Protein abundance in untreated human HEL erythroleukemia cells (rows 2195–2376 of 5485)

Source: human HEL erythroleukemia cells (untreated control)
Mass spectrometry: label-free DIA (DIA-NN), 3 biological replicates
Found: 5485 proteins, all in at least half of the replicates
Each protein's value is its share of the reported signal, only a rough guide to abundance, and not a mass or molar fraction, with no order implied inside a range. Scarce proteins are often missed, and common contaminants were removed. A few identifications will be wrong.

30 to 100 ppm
{"Gene": "ABCF2", "Accession": "Q9UG63", "Description": "ATP-binding cassette sub-family F member 2"}
{"Gene": "ACACA", "Accession": "Q13085", "Description": "Acetyl-CoA carboxylase 1"}
{"Gene": "AFG2A", "Accession": "Q8NB90", "Description": "ATPase family gene 2 protein homolog A"}
{"Gene": "AKR1C1", "Accession": "Q04828", "Description": "Aldo-keto reductase family 1 member C1"}
{"Gene": "AKR7A2", "Accession": "O43488", "Description": "Aflatoxin B1 aldehyde reductase member 2"}
{"Gene": "ALDH5A1", "Accession": "P51649", "Description": "Succinate-semialdehyde dehydrogenase, mitochondrial"}
{"Gene": "ANAPC1", "Accession": "Q9H1A4", "Description": "Anaphase-promoting complex subunit 1"}
{"Gene": "ANKHD1", "Accession": "Q8IWZ3", "Description": "Ankyrin repeat and KH domain-containing protein 1"}
{"Gene": "AQR", "Accession": "O60306", "Description": "RNA helicase aquarius"}
{"Gene": "ARF6", "Accession": "P62330", "Description": "ADP-ribosylation factor 6"}
{"Gene": "ARHGAP4", "Accession": "P98171", "Description": "Rho GTPase-activating protein 4"}
{"Gene": "ARL6IP4", "Accession": "Q66PJ3", "Description": "ADP-ribosylation factor-like protein 6-interacting protein 4"}
{"Gene": "ARPP19", "Accession": "P56211", "Description": "cAMP-regulated phosphoprotein 19"}
{"Gene": "BCAT2", "Accession": "O15382", "Description": "Branched-chain-amino-acid aminotransferase, mitochondrial"}
{"Gene": "BUB1", "Accession": "O43683", "Description": "Mitotic checkpoint serine/threonine-protein kinase BUB1"}
{"Gene": "CCDC137", "Accession": "Q6PK04", "Description": "Coiled-coil domain-containing protein 137"}
{"Gene": "CCDC86", "Accession": "Q9H6F5", "Description": "Coiled-coil domain-containing protein 86"}
{"Gene": "CCNA2", "Accession": "P20248", "Description": "Cyclin-A2"}
{"Gene": "CD36", "Accession": "P16671", "Description": "Platelet glycoprotein 4"}
{"Gene": "CD84", "Accession": "Q9UIB8", "Description": "SLAM family member 5"}
{"Gene": "CDK6", "Accession": "Q00534", "Description": "Cyclin-dependent kinase 6"}
{"Gene": "CHMP7", "Accession": "Q8WUX9", "Description": "Charged multivesicular body protein 7"}
{"Gene": "CHP1", "Accession": "Q99653", "Description": "Calcineurin B homologous protein 1"}
{"Gene": "CIAO1", "Accession": "O76071", "Description": "Probable cytosolic iron-sulfur protein assembly protein CIAO1"}
{"Gene": "COX15", "Accession": "Q7KZN9", "Description": "Heme A synthase COX15"}
{"Gene": "CPNE3", "Accession": "O75131", "Description": "Copine-3"}
{"Gene": "CSNK1D", "Accession": "P48730", "Description": "Casein kinase I isoform delta"}
{"Gene": "DCTN6", "Accession": "O00399", "Description": "Dynactin subunit 6"}
{"Gene": "DIS3", "Accession": "Q9Y2L1", "Description": "Exosome complex exonuclease RRP44"}
{"Gene": "DUSP23", "Accession": "Q9BVJ7", "Description": "Dual specificity protein phosphatase 23"}
{"Gene": "EDC4", "Accession": "Q6P2E9", "Description": "Enhancer of mRNA-decapping protein 4"}
{"Gene": "EIF2AK2", "Accession": "P19525", "Description": "Interferon-induced, double-stranded RNA-activated protein kinase"}
{"Gene": "EIF2B2", "Accession": "P49770", "Description": "Translation initiation factor eIF2B subunit beta"}
{"Gene": "EIF2B5", "Accession": "Q13144", "Description": "Translation initiation factor eIF2B subunit epsilon"}
{"Gene": "ERGIC3", "Accession": "Q9Y282", "Description": "Endoplasmic reticulum-Golgi intermediate compartment protein 3"}
{"Gene": "ESPL1", "Accession": "Q14674", "Description": "Separin"}
{"Gene": "FADS1", "Accession": "O60427", "Description": "Acyl-CoA (8-3)-desaturase"}
{"Gene": "FAM107B", "Accession": "Q9H098", "Description": "Protein FAM107B"}
{"Gene": "FOXJ3", "Accession": "Q9UPW0", "Description": "Forkhead box protein J3"}
{"Gene": "GALNT7", "Accession": "Q86SF2", "Description": "N-acetylgalactosaminyltransferase 7"}
{"Gene": "GLYR1", "Accession": "Q49A26", "Description": "Cytokine-like nuclear factor N-PAC"}
{"Gene": "GNL1", "Accession": "P36915", "Description": "Guanine nucleotide-binding protein-like 1"}
{"Gene": "GNL2", "Accession": "Q13823", "Description": "Nucleolar GTP-binding protein 2"}
{"Gene": "GNPDA1", "Accession": "P46926", "Description": "Glucosamine-6-phosphate deaminase 1"}
{"Gene": "GPATCH4", "Accession": "Q5T3I0", "Description": "G patch domain-containing protein 4"}
{"Gene": "GPKOW", "Accession": "Q92917", "Description": "G-patch domain and KOW motifs-containing protein"}
{"Gene": "GSTK1", "Accession": "Q9Y2Q3", "Description": "Glutathione S-transferase kappa 1"}
{"Gene": "GUF1", "Accession": "Q8N442", "Description": "Translation factor GUF1, mitochondrial"}
{"Gene": "HACD3", "Accession": "Q9P035", "Description": "Very-long-chain (3R)-3-hydroxyacyl-CoA dehydratase 3"}
{"Gene": "HEBP2", "Accession": "Q9Y5Z4", "Description": "Heme-binding protein 2"}
{"Gene": "HMGCL", "Accession": "P35914", "Description": "Hydroxymethylglutaryl-CoA lyase, mitochondrial"}
{"Gene": "IDH3B", "Accession": "O43837", "Description": "Isocitrate dehydrogenase [NAD] subunit beta, mitochondrial"}
{"Gene": "IGF2BP3", "Accession": "O00425", "Description": "Insulin-like growth factor 2 mRNA-binding protein 3"}
{"Gene": "IPO4", "Accession": "Q8TEX9", "Description": "Importin-4"}
{"Gene": "KDM1A", "Accession": "O60341", "Description": "Lysine-specific histone demethylase 1A"}
{"Gene": "KPNA3", "Accession": "O00505", "Description": "Importin subunit alpha-4"}
{"Gene": "KPNA6", "Accession": "O60684", "Description": "Importin subunit alpha-7"}
{"Gene": "LAMTOR1", "Accession": "Q6IAA8", "Description": "Ragulator complex protein LAMTOR1"}
{"Gene": "LAMTOR2", "Accession": "Q9Y2Q5", "Description": "Ragulator complex protein LAMTOR2"}
{"Gene": "LARP4", "Accession": "Q71RC2", "Description": "La-related protein 4"}
{"Gene": "LGALS8", "Accession": "O00214", "Description": "Galectin-8"}
{"Gene": "LIG3", "Accession": "P49916", "Description": "DNA ligase 3"}
{"Gene": "LRPAP1", "Accession": "P30533", "Description": "Alpha-2-macroglobulin receptor-associated protein"}
{"Gene": "MCFD2", "Accession": "Q8NI22", "Description": "Multiple coagulation factor deficiency protein 2"}
{"Gene": "MFAP1", "Accession": "P55081", "Description": "Microfibrillar-associated protein 1"}
{"Gene": "MPST", "Accession": "P25325", "Description": "3-mercaptopyruvate sulfurtransferase"}
{"Gene": "MRPL1", "Accession": "Q9BYD6", "Description": "Large ribosomal subunit protein uL1m"}
{"Gene": "MRPL10", "Accession": "Q7Z7H8", "Description": "Large ribosomal subunit protein uL10m"}
{"Gene": "MRPL17", "Accession": "Q9NRX2", "Description": "Large ribosomal subunit protein bL17m"}
{"Gene": "MRPL22", "Accession": "Q9NWU5", "Description": "Large ribosomal subunit protein uL22m"}
{"Gene": "MRPL24", "Accession": "Q96A35", "Description": "Large ribosomal subunit protein uL24m"}
{"Gene": "MRPL37", "Accession": "Q9BZE1", "Description": "Large ribosomal subunit protein mL37"}
{"Gene": "MRPL58", "Accession": "Q14197", "Description": "Large ribosomal subunit protein mL62"}
{"Gene": "MRPS28", "Accession": "Q9Y2Q9", "Description": "Small ribosomal subunit protein bS1m"}
{"Gene": "MRPS30", "Accession": "Q9NP92", "Description": "Large ribosomal subunit protein mL65"}
{"Gene": "MTCH2", "Accession": "Q9Y6C9", "Description": "Mitochondrial carrier homolog 2"}
{"Gene": "NAGA", "Accession": "P17050", "Description": "Alpha-N-acetylgalactosaminidase"}
{"Gene": "NAGK", "Accession": "Q9UJ70", "Description": "N-acetyl-D-glucosamine kinase"}
{"Gene": "NARS2", "Accession": "Q96I59", "Description": "Asparaginyl-tRNA synthetase"}
{"Gene": "NAXD", "Accession": "Q8IW45", "Description": "ATP-dependent (S)-NAD(P)H-hydrate dehydratase"}
{"Gene": "NCK1", "Accession": "P16333", "Description": "SH2/SH3 adapter protein NCK1"}
{"Gene": "NCOA5", "Accession": "Q9HCD5", "Description": "Nuclear receptor coactivator 5"}
{"Gene": "NDUFA10", "Accession": "O95299", "Description": "NADH dehydrogenase [ubiquinone] 1 alpha subcomplex subunit 10, mitochondrial"}
{"Gene": "NDUFA7", "Accession": "O95182", "Description": "NADH dehydrogenase [ubiquinone] 1 alpha subcomplex subunit 7"}
{"Gene": "NDUFS5", "Accession": "O43920", "Description": "NADH dehydrogenase [ubiquinone] iron-sulfur protein 5"}
{"Gene": "NDUFS6", "Accession": "O75380", "Description": "NADH dehydrogenase [ubiquinone] iron-sulfur protein 6, mitochondrial"}
{"Gene": "NEK9", "Accession": "Q8TD19", "Description": "Serine/threonine-protein kinase Nek9"}
{"Gene": "NELFE", "Accession": "P18615", "Description": "Negative elongation factor E"}
{"Gene": "NIP7", "Accession": "Q9Y221", "Description": "60S ribosome subunit biogenesis protein NIP7 homolog"}
{"Gene": "NIT1", "Accession": "Q86X76", "Description": "Deaminated glutathione amidase"}
{"Gene": "NOC4L", "Accession": "Q9BVI4", "Description": "Nucleolar complex protein 4 homolog"}
{"Gene": "NOP53", "Accession": "Q9NZM5", "Description": "Ribosome biogenesis protein NOP53"}
{"Gene": "NT5DC1", "Accession": "Q5TFE4", "Description": "5'-nucleotidase domain-containing protein 1"}
{"Gene": "NTPCR", "Accession": "Q9BSD7", "Description": "Cancer-related nucleoside-triphosphatase"}
{"Gene": "NUCKS1", "Accession": "Q9H1E3", "Description": "Nuclear ubiquitous casein and cyclin-dependent kinase substrate 1"}
{"Gene": "NUP214", "Accession": "P35658", "Description": "Nuclear pore complex protein Nup214"}
{"Gene": "NUSAP1", "Accession": "Q9BXS6", "Description": "Nucleolar and spindle-associated protein 1"}
{"Gene": "OSBP", "Accession": "P22059", "Description": "Oxysterol-binding protein 1"}
{"Gene": "PCM1", "Accession": "Q15154", "Description": "Pericentriolar material 1 protein"}
{"Gene": "PCYOX1", "Accession": "Q9UHG3", "Description": "Prenylcysteine oxidase 1"}
{"Gene": "PCYT2", "Accession": "Q99447", "Description": "Ethanolamine-phosphate cytidylyltransferase"}
{"Gene": "PDCL3", "Accession": "Q9H2J4", "Description": "Phosducin-like protein 3"}
{"Gene": "PEF1", "Accession": "Q9UBV8", "Description": "Peflin"}
{"Gene": "PKN1", "Accession": "Q16512", "Description": "Serine/threonine-protein kinase N1"}
{"Gene": "PNO1", "Accession": "Q9NRX1", "Description": "RNA-binding protein PNO1"}
{"Gene": "PODXL", "Accession": "O00592", "Description": "Podocalyxin"}
{"Gene": "POLR1E", "Accession": "Q9GZS1", "Description": "DNA-directed RNA polymerase I subunit RPA49"}
{"Gene": "POLR1G", "Accession": "O15446", "Description": "DNA-directed RNA polymerase I subunit RPA34"}
{"Gene": "POLR2D", "Accession": "O15514", "Description": "DNA-directed RNA polymerase II subunit RPB4"}
{"Gene": "PPP2R1B", "Accession": "P30154", "Description": "Serine/threonine-protein phosphatase 2A 65 kDa regulatory subunit A beta isoform"}
{"Gene": "PRIM1", "Accession": "P49642", "Description": "DNA primase small subunit"}
{"Gene": "PRKRA", "Accession": "O75569", "Description": "Interferon-inducible double-stranded RNA-dependent protein kinase activator A"}
{"Gene": "PRPF38A", "Accession": "Q8NAV1", "Description": "Pre-mRNA-splicing factor 38A"}
{"Gene": "PRPF4", "Accession": "O43172", "Description": "U4/U6 small nuclear ribonucleoprotein Prp4"}
{"Gene": "PTP4A1", "Accession": "Q93096", "Description": "Protein tyrosine phosphatase type IVA 1"}
{"Gene": "PTP4A2", "Accession": "Q12974", "Description": "Protein tyrosine phosphatase type IVA 2"}
{"Gene": "PTPN1", "Accession": "P18031", "Description": "Tyrosine-protein phosphatase non-receptor type 1"}
{"Gene": "PUDP", "Accession": "Q08623", "Description": "Pseudouridine-5'-phosphatase"}
{"Gene": "QDPR", "Accession": "P09417", "Description": "Dihydropteridine reductase"}
{"Gene": "RAB21", "Accession": "Q9UL25", "Description": "Ras-related protein Rab-21"}
{"Gene": "RAB35", "Accession": "Q15286", "Description": "Ras-related protein Rab-35"}
{"Gene": "RAB3GAP2", "Accession": "Q9H2M9", "Description": "Rab3 GTPase-activating protein non-catalytic subunit"}
{"Gene": "RABEP1", "Accession": "Q15276", "Description": "Rab GTPase-binding effector protein 1"}
{"Gene": "RABGGTA", "Accession": "Q92696", "Description": "Geranylgeranyl transferase type-2 subunit alpha"}
{"Gene": "RANBP6", "Accession": "O60518", "Description": "Ran-binding protein 6"}
{"Gene": "RBM34", "Accession": "P42696", "Description": "RNA-binding protein 34"}
{"Gene": "RCOR1", "Accession": "Q9UKL0", "Description": "REST corepressor 1"}
{"Gene": "RER1", "Accession": "O15258", "Description": "Protein RER1"}
{"Gene": "RHOT2", "Accession": "Q8IXI1", "Description": "Mitochondrial Rho GTPase 2"}
{"Gene": "RNF40", "Accession": "O75150", "Description": "E3 ubiquitin-protein ligase BRE1B"}
{"Gene": "RPRD1B", "Accession": "Q9NQG5", "Description": "Regulation of nuclear pre-mRNA domain-containing protein 1B"}
{"Gene": "RRM1", "Accession": "P23921", "Description": "Ribonucleoside-diphosphate reductase large subunit"}
{"Gene": "RRP15", "Accession": "Q9Y3B9", "Description": "RRP15-like protein"}
{"Gene": "S100A10", "Accession": "P60903", "Description": "Protein S100-A10"}
{"Gene": "SCAMP2", "Accession": "O15127", "Description": "Secretory carrier-associated membrane protein 2"}
{"Gene": "SCRN1", "Accession": "Q12765", "Description": "Secernin-1"}
{"Gene": "SEC23A", "Accession": "Q15436", "Description": "Protein transport protein Sec23A"}
{"Gene": "SEMA7A", "Accession": "O75326", "Description": "Semaphorin-7A"}
{"Gene": "SH3GLB1", "Accession": "Q9Y371", "Description": "Endophilin-B1"}
{"Gene": "SLAIN2", "Accession": "Q9P270", "Description": "SLAIN motif-containing protein 2"}
{"Gene": "SLC19A1", "Accession": "P41440", "Description": "Reduced folate transporter"}
{"Gene": "SLC25A10", "Accession": "Q9UBX3", "Description": "Mitochondrial dicarboxylate carrier"}
{"Gene": "SLC25A24", "Accession": "Q6NUK1", "Description": "Mitochondrial adenyl nucleotide antiporter SLC25A24"}
{"Gene": "SLC30A1", "Accession": "Q9Y6M5", "Description": "Proton-coupled zinc antiporter SLC30A1"}
{"Gene": "SLC35B2", "Accession": "Q8TB61", "Description": "Adenosine 3'-phospho 5'-phosphosulfate transporter 1"}
{"Gene": "SLC43A3", "Accession": "Q8NBI5", "Description": "Equilibrative nucleobase transporter 1"}
{"Gene": "SLK", "Accession": "Q9H2G2", "Description": "STE20-like serine/threonine-protein kinase"}
{"Gene": "SLTM", "Accession": "Q9NWH9", "Description": "SAFB-like transcription modulator"}
{"Gene": "SMCHD1", "Accession": "A6NHR9", "Description": "Structural maintenance of chromosomes flexible hinge domain-containing protein 1"}
{"Gene": "SMU1", "Accession": "Q2TAY7", "Description": "WD40 repeat-containing protein SMU1"}
{"Gene": "SMYD3", "Accession": "Q9H7B4", "Description": "Histone-lysine N-methyltransferase SMYD3"}
{"Gene": "STRN3", "Accession": "Q13033", "Description": "Striatin-3"}
{"Gene": "SWAP70", "Accession": "Q9UH65", "Description": "Switch-associated protein 70"}
{"Gene": "SYPL1", "Accession": "Q16563", "Description": "Synaptophysin-like protein 1"}
{"Gene": "TACC1", "Accession": "O75410", "Description": "Transforming acidic coiled-coil-containing protein 1"}
{"Gene": "TACO1", "Accession": "Q9BSH4", "Description": "Translational activator of cytochrome c oxidase 1"}
{"Gene": "TCF12", "Accession": "Q99081", "Description": "Transcription factor 12"}
{"Gene": "THOC5", "Accession": "Q13769", "Description": "THO complex subunit 5"}
{"Gene": "THOC6", "Accession": "Q86W42", "Description": "THO complex subunit 6"}
{"Gene": "THOP1", "Accession": "P52888", "Description": "Thimet oligopeptidase"}
{"Gene": "THUMPD3", "Accession": "Q9BV44", "Description": "tRNA (guanine(6)-N(2))-methyltransferase THUMP3"}
{"Gene": "THYN1", "Accession": "Q9P016", "Description": "Thymocyte nuclear protein 1"}
{"Gene": "TIMM8A", "Accession": "O60220", "Description": "Mitochondrial import inner membrane translocase subunit Tim8 A"}
{"Gene": "TMEM167A", "Accession": "Q8TBQ9", "Description": "Protein kish-A"}
{"Gene": "TSR1", "Accession": "Q2NL82", "Description": "Pre-rRNA-processing protein TSR1 homolog"}
{"Gene": "TUBB3", "Accession": "Q13509", "Description": "Tubulin beta-3 chain"}
{"Gene": "UAP1L1", "Accession": "Q3KQV9", "Description": "UDP-N-acetylhexosamine pyrophosphorylase-like protein 1"}
{"Gene": "UBA3", "Accession": "Q8TBC4", "Description": "NEDD8-activating enzyme E1 catalytic subunit"}
{"Gene": "UBAP2", "Accession": "Q5T6F2", "Description": "Ubiquitin-associated protein 2"}
{"Gene": "UBR4", "Accession": "Q5T4S7", "Description": "E3 ubiquitin-protein ligase UBR4"}
{"Gene": "UBR7", "Accession": "Q8N806", "Description": "Putative E3 ubiquitin-protein ligase UBR7"}
{"Gene": "UBXN7", "Accession": "O94888", "Description": "UBX domain-containing protein 7"}
{"Gene": "UGDH", "Accession": "O60701", "Description": "UDP-glucose 6-dehydrogenase"}
{"Gene": "UTP14A", "Accession": "Q9BVJ6", "Description": "U3 small nucleolar RNA-associated protein 14 homolog A"}
{"Gene": "UTP15", "Accession": "Q8TED0", "Description": "U3 small nucleolar RNA-associated protein 15 homolog"}
{"Gene": "VMA22", "Accession": "Q96NT0", "Description": "Vacuolar ATPase assembly protein VMA22"}
{"Gene": "VPS4A", "Accession": "Q9UN37", "Description": "Vacuolar protein sorting-associated protein 4A"}
{"Gene": "WDHD1", "Accession": "O75717", "Description": "WD repeat and HMG-box DNA-binding protein 1"}
{"Gene": "WDR33", "Accession": "Q9C0J8", "Description": "pre-mRNA 3' end processing protein WDR33"}
{"Gene": "WDR36", "Accession": "Q8NI36", "Description": "WD repeat-containing protein 36"}
{"Gene": "YTHDC1", "Accession": "Q96MU7", "Description": "YTH domain-containing protein 1"}
{"Gene": "ZNF622", "Accession": "Q969S3", "Description": "Cytoplasmic 60S subunit biogenesis factor ZNF622"}